**CG15407 (FI02831p), Drosophila melanogaster**

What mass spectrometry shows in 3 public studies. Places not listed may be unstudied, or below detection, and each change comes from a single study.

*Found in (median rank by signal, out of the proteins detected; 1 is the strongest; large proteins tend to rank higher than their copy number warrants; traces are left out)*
  testis  #2800 of 5700 (1 study)
  larva  #2900 of 5000 (1 study)
  prepupa  #4600 of 6900 (1 study)

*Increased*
  fat body of third instar Drosophila melanogaster larvae | POLγ exonuclease-deficient mtDNA mutator vs tamas wild-type control | 8.8× (n=4)
  whole third instar Drosophila melanogaster larvae | POLγ exonuclease-deficient mtDNA mutator vs tamas wild-type control | 3.6× (n=4)
  whole third instar Drosophila melanogaster larvae | heterozygous dilp1 mutation vs mtDNA mutator alone | 1.7× (n=4)
  Drosophila melanogaster prepupae | Lsp2 knockdown vs control | 1.9× (n=6)